MGC130985 protein (wfs1.L), Xenopus laevis

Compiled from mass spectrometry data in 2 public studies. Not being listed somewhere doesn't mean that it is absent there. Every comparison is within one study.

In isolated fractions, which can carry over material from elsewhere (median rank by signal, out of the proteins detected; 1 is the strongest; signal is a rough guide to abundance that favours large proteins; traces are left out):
egg extract, sucrose gradient fraction — no. 480 of 2000 (1 study)

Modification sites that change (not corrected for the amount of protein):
S35 phosphorylation (Q32NP9): progesterone-matured Xenopus laevis oocytes injected with HA-TRIM21 mRNA | Gwl depletion vs control antibody, at germinal vesicle breakdown | quantified only in Gwl-depleted GVBD (n=5)
S37 phosphorylation (Q32NP9): progesterone-matured Xenopus laevis oocytes injected with HA-TRIM21 mRNA | Gwl depletion vs control antibody, at germinal vesicle breakdown | quantified only in Gwl-depleted GVBD (n=5)
S40 phosphorylation (Q32NP9): progesterone-matured Xenopus laevis oocytes injected with HA-TRIM21 mRNA | Gwl depletion vs control antibody, at germinal vesicle breakdown | quantified only in Gwl-depleted GVBD (n=5)